## Protein composition of blood plasma from healthy human never-smokers [1-294 of 588]

Citrate-anticoagulated blood plasma was collected from healthy adults who had never smoked and had normal lung function. They served as the reference group in a study of plasma markers for chronic obstructive pulmonary disease (COPD) and emphysema, the destruction of the lung's air sacs. The plasma was not depleted of its most abundant proteins before being digested and analysed by data-independent acquisition mass spectrometry.

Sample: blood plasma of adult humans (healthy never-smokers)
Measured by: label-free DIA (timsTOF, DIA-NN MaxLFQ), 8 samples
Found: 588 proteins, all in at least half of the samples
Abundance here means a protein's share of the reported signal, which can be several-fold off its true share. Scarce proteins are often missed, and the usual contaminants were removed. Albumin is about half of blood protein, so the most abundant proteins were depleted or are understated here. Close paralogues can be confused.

symbol	protein	amount (%)
ALB	Albumin	3.5
APOA1	Apolipoprotein A-I	3.4
IGHG1	Immunoglobulin heavy constant gamma 1	2.4
FGB	Fibrinogen beta chain	2.3
FGG	Fibrinogen gamma chain	2.2
TF	Serotransferrin	2.2
APOA2	Apolipoprotein A-II	2.1
SERPINA1	Alpha-1-antitrypsin	2
IGHA1	Immunoglobulin heavy constant alpha 1	2
FGA	Fibrinogen alpha chain	2
IGHG2	Immunoglobulin heavy constant gamma 2	1.9
C3	Complement C3	1.8
IGKC	Immunoglobulin kappa constant	1.8
A2M	Alpha-2-macroglobulin	1.8
IGHM	Immunoglobulin heavy constant mu	1.7
ORM1	Alpha-1-acid glycoprotein 1	1.6
IGHG4	Immunoglobulin heavy constant gamma 4	1.6
IGLC6	Immunoglobulin lambda constant 6	1.6
ITIH2	Inter-alpha-trypsin inhibitor heavy chain H2	1.4
APOC1	Apolipoprotein C-I	1.4
VTN	Vitronectin	1.4
C4B	Complement C4-B	1.3
APOB	Apolipoprotein B-100	1.3
SERPINA3	Alpha-1-antichymotrypsin	1.2
APOC3	Apolipoprotein C-III	1.2
IGKV2D-29	Immunoglobulin kappa variable 2D-29	1.1
HP	Haptoglobin	1.1
SERPING1	Plasma protease C1 inhibitor	1.1
AHSG	Alpha-2-HS-glycoprotein	1.1
HPX	Hemopexin	1
KNG1	Kininogen-1	1
FN1	Fibronectin	0.98
HRG	Histidine-rich glycoprotein	0.98
SERPINC1	Antithrombin-III	0.95
JCHAIN	Immunoglobulin J chain	0.95
CLU	Clusterin	0.95
CP	Ceruloplasmin	0.95
PON1	Serum paraoxonase/arylesterase 1	0.95
GC	Vitamin D-binding protein	0.93
ORM2	Alpha-1-acid glycoprotein 2	0.93
F2	Prothrombin	0.87
APOA4	Apolipoprotein A-IV	0.81
IGLV3-9	Immunoglobulin lambda variable 3-9	0.79
RBP4	Retinol-binding protein 4	0.78
IGLL5	Immunoglobulin lambda-like polypeptide 5	0.74
SERPINF2	Alpha-2-antiplasmin	0.74
IGKV3D-11/IGKV3-11	Immunoglobulin kappa variable 3D-11	0.74
APOE	Apolipoprotein E	0.73
CFB	Complement factor B	0.73
IGHV3-7	Immunoglobulin heavy variable 3-7	0.69
LRG1	Leucine-rich alpha-2-glycoprotein	0.66
A1BG	Alpha-1B-glycoprotein	0.66
GSN	Gelsolin	0.65
IGKV1-5	Immunoglobulin kappa variable 1-5	0.62
ITIH4	Inter-alpha-trypsin inhibitor heavy chain H4	0.62
ITIH1	Inter-alpha-trypsin inhibitor heavy chain H1	0.6
AFM	Afamin	0.6
CFH	Complement factor H	0.58
C1QC	Complement C1q subcomponent subunit C	0.57
AGT	Angiotensinogen	0.57
PLG	Plasminogen	0.53
C1QB	Complement C1q subcomponent subunit B	0.53
TTR	Transthyretin	0.5
APOC2	Apolipoprotein C-II	0.5
A0A0J9YY99	Ig-like domain-containing protein	0.48
SERPIND1	Heparin cofactor 2	0.48
IGKV3-7	Probable non-functional immunoglobulin kappa variable 3-7	0.46
SAA4	Serum amyloid A-4 protein	0.46
AZGP1	Zinc-alpha-2-glycoprotein	0.45
C4BPA	C4b-binding protein alpha chain	0.45
IGKV3-20	Immunoglobulin kappa variable 3-20	0.4
C4A	Complement C4-A	0.4
APOD	Apolipoprotein D	0.39
C1S	Complement C1s subcomponent	0.38
IGLV1-47	Immunoglobulin lambda variable 1-47	0.37
SERPINA6	Corticosteroid-binding globulin	0.36
C9	Complement component C9	0.36
IGHG3	Immunoglobulin heavy constant gamma 3	0.35
F12	Coagulation factor XII	0.34
HPR	Haptoglobin-related protein	0.34
APOL1	Apolipoprotein L1	0.32
C5	Complement C5	0.32
AMBP	Protein AMBP	0.3
IGKV2-30	Immunoglobulin kappa variable 2-30	0.28
C8G	Complement component C8 gamma chain	0.27
APOH	Beta-2-glycoprotein 1	0.25
IGHA2	Immunoglobulin heavy constant alpha 2	0.24
CFI	Complement factor I	0.23
SERPINF1	Pigment epithelium-derived factor	0.21
A0AAG2TVE0	Ig-like domain-containing protein	0.21
IGFALS	Insulin-like growth factor-binding protein complex acid labile subunit	0.21
CLEC3B	Tetranectin	0.2
IGKV4-1	Immunoglobulin kappa variable 4-1	0.2
CD5L	CD5 antigen-like	0.2
LUM	Lumican	0.19
APOF	Apolipoprotein F	0.19
IGLC3	Immunoglobulin lambda constant 3	0.18
PGLYRP2	N-acetylmuramoyl-L-alanine amidase	0.17
IGHV3-49	Immunoglobulin heavy variable 3-49	0.17
KLKB1	Plasma kallikrein	0.17
IGHV3-15	Immunoglobulin heavy variable 3-15	0.17
IGHV5-51	Immunoglobulin heavy variable 5-51	0.16
IGKV2D-24	Probable non-functional immunoglobulin kappa variable 2D-24	0.15
PROS1	Vitamin K-dependent protein S	0.15
C2	Complement C2	0.15
IGLV7-46	Immunoglobulin lambda variable 7-46	0.14
C7	Complement component C7	0.14
IGKV1-17	Immunoglobulin kappa variable 1-17	0.14
CPN1	Carboxypeptidase N catalytic chain	0.14
SERPINA7	Thyroxine-binding globulin	0.14
SERPINA4	Kallistatin	0.13
IGHV3-38	Probable non-functional immunoglobulin heavy variable 3-38	0.13
C6	Complement component C6	0.12
CFHR2	Complement factor H-related protein 2	0.12
F13A1	Coagulation factor XIII A chain	0.12
ITIH3	Inter-alpha-trypsin inhibitor heavy chain H3	0.12
CPN2	Carboxypeptidase N subunit 2	0.11
SERPINA10	Protein Z-dependent protease inhibitor	0.11
IGLV3-25	Immunoglobulin lambda variable 3-25	0.11
IGKV3D-15	Immunoglobulin kappa variable 3D-15	0.11
C1R	Complement C1r subcomponent	0.11
FCN3	Ficolin-3	0.11
IGKV2-40/IGKV2D-40	Immunoglobulin kappa variable 2-40	0.11
APOM	Apolipoprotein M	0.1
IGLV8-61	Immunoglobulin lambda variable 8-61	0.1
C8B	Complement component C8 beta chain	0.095
IGHV3-64D	Immunoglobulin heavy variable 3-64D	0.095
LBP	Lipopolysaccharide-binding protein	0.094
IGKV3D-20	Immunoglobulin kappa variable 3D-20	0.094
ECM1	Extracellular matrix protein 1	0.093
PZP	Pregnancy zone protein	0.093
SAA2	Serum amyloid A-2 protein	0.092
CPB2	Carboxypeptidase B2	0.091
IGHV1-18	Immunoglobulin heavy variable 1-18	0.09
ACTBL2	Beta-actin-like protein 2	0.085
GPX3	Glutathione peroxidase 3	0.085
PRG4	Proteoglycan 4	0.084
FETUB	Fetuin-B	0.082
FBLN1	Fibulin-1	0.077
LCAT	Phosphatidylcholine-sterol acyltransferase	0.077
C8A	Complement component C8 alpha chain	0.077
SERPINA5	Plasma serine protease inhibitor	0.075
BTD	Biotinidase	0.074
HABP2	Factor VII-activating protease	0.073
PLTP	Phospholipid transfer protein	0.07
GPLD1	Phosphatidylinositol-glycan-specific phospholipase D	0.07
IGLV2-18	Immunoglobulin lambda variable 2-18	0.067
ATRN	Attractin	0.067
IGKV1-27	Immunoglobulin kappa variable 1-27	0.066
F10	Coagulation factor X	0.066
PON3	Serum paraoxonase/lactonase 3	0.065
PPBP	Platelet basic protein	0.064
IGLV1-36	Immunoglobulin lambda variable 1-36	0.064
C1QA	Complement C1q subcomponent subunit A	0.063
HGFAC	Hepatocyte growth factor activator serine protease	0.062
IGHV4-28	Immunoglobulin heavy variable 4-28	0.062
IGKV1-12/IGKV1D-12	Immunoglobulin kappa variable 1-12	0.061
VWF	von Willebrand factor	0.056
IGHV4-34	Immunoglobulin heavy variable 4-34	0.055
HBD	Hemoglobin subunit delta	0.055
C1RL	Complement C1r subcomponent-like protein	0.053
IGLL1	Immunoglobulin lambda-like polypeptide 1	0.052
IGKV6-21	Immunoglobulin kappa variable 6-21	0.05
CD14	Monocyte differentiation antigen CD14	0.048
BCHE	Cholinesterase	0.047
LGALS3BP	Galectin-3-binding protein	0.047
LYZ	Lysozyme C	0.047
IGFBP3	Insulin-like growth factor-binding protein 3	0.046
IGLV6-57	Immunoglobulin lambda variable 6-57	0.045
IGLV1-51	Immunoglobulin lambda variable 1-51	0.044
QSOX1	Sulfhydryl oxidase 1	0.044
CNDP1	Beta-Ala-His dipeptidase	0.043
TGFBI	Transforming growth factor-beta-induced protein ig-h3	0.042
F5	Coagulation factor V	0.042
IGKJ3	Immunoglobulin kappa joining 3	0.041
IGHV6-1	Immunoglobulin heavy variable 6-1	0.041
SELENOP	Selenoprotein P	0.04
IGLV3-21	Immunoglobulin lambda variable 3-21	0.04
MASP1	Mannan-binding lectin serine protease 1	0.039
F9	Coagulation factor IX	0.038
VCL	Vinculin	0.038
IGHD	Immunoglobulin heavy constant delta	0.038
ACTB/ACTG1	Actin, cytoplasmic 1	0.037
IGLV9-49	Immunoglobulin lambda variable 9-49	0.036
IGHV2-70D	Immunoglobulin heavy variable 2-70D	0.036
IGHV3-72	Immunoglobulin heavy variable 3-72	0.035
FCN2	Ficolin-2	0.033
IGLV3-10	Immunoglobulin lambda variable 3-10	0.03
A0AAG2SXZ4	Ig-like domain-containing protein	0.03
IGKV1-16	Immunoglobulin kappa variable 1-16	0.028
IGHV1-2	Immunoglobulin heavy variable 1-2	0.028
IGHV1-69	Immunoglobulin heavy variable 1-69	0.027
IGHV1-3	Immunoglobulin heavy variable 1-3	0.026
VASN	Vasorin	0.026
CD44	CD44 antigen	0.025
CFD	Complement factor D	0.025
CETP	Cholesteryl ester transfer protein	0.025
C4BPB	C4b-binding protein beta chain	0.025
SHBG	Sex hormone-binding globulin	0.025
UMOD	Uromodulin	0.024
IGHV3-74	Immunoglobulin heavy variable 3-74	0.024
LCP1	Plastin-2	0.023
IGKV1D-13/IGKV1-13	Immunoglobulin kappa variable 1D-13	0.022
TFRC	Transferrin receptor protein 1	0.022
GP1BA	Platelet glycoprotein Ib alpha chain	0.021
PROZ	Vitamin K-dependent protein Z	0.021
CDH5	Cadherin-5	0.021
IGHV1-46	Immunoglobulin heavy variable 1-46	0.021
PROCR	Endothelial protein C receptor	0.021
PROC	Vitamin K-dependent protein C	0.021
F13B	Coagulation factor XIII B chain	0.021
IGHV2-26	Immunoglobulin heavy variable 2-26	0.02
MSLN	Mesothelin	0.02
IGHV3-38-3	Probable non-functional immunoglobulin heavy variable 3-38-3	0.02
CA1	Carbonic anhydrase 1	0.02
IGKJ1	Immunoglobulin kappa joining 1	0.019
CST3	Cystatin-C	0.018
IGLV3-1	Immunoglobulin lambda variable 3-1	0.018
LDHB	L-lactate dehydrogenase B chain	0.017
MBL2	Mannose-binding protein C	0.017
ACTA1	Actin, alpha skeletal muscle	0.017
CHL1	Neural cell adhesion molecule L1-like protein	0.016
APOC4	Apolipoprotein C-IV	0.016
A0A0G2JRQ6	Ig-like domain-containing protein	0.016
APCS	Serum amyloid P-component	0.016
CSF1R	Macrophage colony-stimulating factor 1 receptor	0.015
MST1	Hepatocyte growth factor-like protein	0.015
F11	Coagulation factor XI	0.014
PRDX2	Peroxiredoxin-2	0.014
SELL	L-selectin	0.014
PCYOX1	Prenylcysteine oxidase 1	0.014
B2M	Beta-2-microglobulin	0.013
GGH	Gamma-glutamyl hydrolase	0.013
IGKV1-39/IGKV1D-39	Immunoglobulin kappa variable 1-39	0.013
FLNA	Filamin-A	0.013
PTGDS	Prostaglandin-H2 D-isomerase	0.013
PFN1	Profilin-1	0.012
MASP2	Mannan-binding lectin serine protease 2	0.012
IL1RAP	Interleukin-1 receptor accessory protein	0.012
THBS1	Thrombospondin-1	0.012
FCGR3B	Low affinity immunoglobulin gamma Fc region receptor III-B	0.012
UBB/UBC/RPS27A/…	Polyubiquitin-B	0.012
PCOLCE	Procollagen C-endopeptidase enhancer 1	0.011
DBH	Dopamine beta-hydroxylase	0.011
CDH13	Cadherin-13	0.011
COL6A3	Collagen alpha-3(VI) chain	0.011
LPA	Apolipoprotein(a)	0.011
MAN1A1	Mannosyl-oligosaccharide 1,2-alpha-mannosidase IA	0.011
COMP	Cartilage oligomeric matrix protein	0.01
MAN1C1	Mannosyl-oligosaccharide 1,2-alpha-mannosidase IC	0.01
EFEMP1	EGF-containing fibulin-like extracellular matrix protein 1	0.01
APMAP	Adipocyte plasma membrane-associated protein	0.0099
PIGR	Polymeric immunoglobulin receptor	0.0098
ANG	Angiogenin	0.0097
FLT4	Vascular endothelial growth factor receptor 3	0.0097
LYVE1	Lymphatic vessel endothelial hyaluronic acid receptor 1	0.0093
F7	Coagulation factor VII	0.0092
GOLM1	Golgi membrane protein 1	0.0092
VCAM1	Vascular cell adhesion protein 1	0.0091
CRTAC1	Cartilage acidic protein 1	0.0086
PVR	Poliovirus receptor	0.0085
IGKV1-8	Immunoglobulin kappa variable 1-8	0.0085
HSPA5	Endoplasmic reticulum chaperone BiP	0.0083
FAM20C	Extracellular serine/threonine protein kinase FAM20C	0.0083
ADAMTS13	A disintegrin and metalloproteinase with thrombospondin motifs 13	0.008
VIM	Vimentin	0.0078
CNTN1	Contactin-1	0.0076
HSP90B1	Endoplasmin	0.0075
CFHR4	Complement factor H-related protein 4	0.0072
PDLIM1	PDZ and LIM domain protein 1	0.0072
COLEC11	Collectin-11	0.007
CTBS	Di-N-acetylchitobiase	0.007
YWHAZ	14-3-3 protein zeta/delta	0.0069
ANPEP	Aminopeptidase N	0.0069
IGHV3OR16-12	Immunoglobulin heavy variable 3/OR16-12 (non-functional)	0.0068
HLA-A	HLA class I histocompatibility antigen, A alpha chain	0.0068
COLEC10	Collectin-10	0.0068
PLXDC2	Plexin domain-containing protein 2	0.0067
IGLV5-45	Immunoglobulin lambda variable 5-45	0.0067
FBLN5	Fibulin-5	0.0066
H4C1	Histone H4	0.0065
FCGBP	IgGFc-binding protein	0.0065
IGLV3-19	Immunoglobulin lambda variable 3-19	0.0065
MEGF8	Multiple epidermal growth factor-like domains protein 8	0.0064
IGFBP6	Insulin-like growth factor-binding protein 6	0.0064
CDH1	Cadherin-1	0.0063
ICAM2	Intercellular adhesion molecule 2	0.0061
CAMP	Cathelicidin antimicrobial peptide	0.0061
IGHV3-73	Immunoglobulin heavy variable 3-73	0.0061
H2BC12/H2BC11/H2BC17/…	Histone H2B type 1-K	0.0061
ICAM1	Intercellular adhesion molecule 1	0.006
AOC3	Amine oxidase [copper-containing] 3	0.0059
PKM	Pyruvate kinase PKM	0.0059
CRP	C-reactive protein	0.0058

The most abundant proteins are the classic plasma proteins: albumin, apolipoproteins A-I and A-II, immunoglobulins, fibrinogen chains, transferrin and protease inhibitors such as alpha-1-antitrypsin and alpha-2-macroglobulin. Haemoglobin chains rank fairly high, which points to some red-cell lysis during blood handling. Because the abundant proteins were not removed, tissue-derived proteins such as catalase or angiotensin-converting enzyme are measured only at trace levels.